Canis lupus Serum paraoxonase/arylesterase 2 (PON2) [F1PSG5]

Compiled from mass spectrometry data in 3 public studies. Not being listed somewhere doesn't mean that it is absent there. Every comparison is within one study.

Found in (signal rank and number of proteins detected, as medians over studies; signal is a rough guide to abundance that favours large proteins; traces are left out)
endothelial colony-forming cells [no. 890 of 7200 (1 study)]

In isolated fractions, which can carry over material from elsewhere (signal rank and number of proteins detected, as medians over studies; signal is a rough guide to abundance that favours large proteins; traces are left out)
cecum, mucus [no. 160 of 2700 (1 study)]
distal colon, mucus [no. 180 of 3600 (1 study)]
proximal colon, mucus [no. 220 of 3200 (1 study)]

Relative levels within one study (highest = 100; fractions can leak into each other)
cecum mucus 100, distal colon mucus 80, proximal colon mucus 73, stomach mucus 16, down to jejunum mucus 1

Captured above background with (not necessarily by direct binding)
claudin 12 pull-down vs GFP alone, in anti-GFP pull-downs from MDCK-C7 cells expressing tagged human claudins or GFP: 2.2-fold (n=4)

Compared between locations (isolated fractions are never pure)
proximal colon vs jejunum, in gastrointestinal mucus from dogs: 67-fold higher (n=2)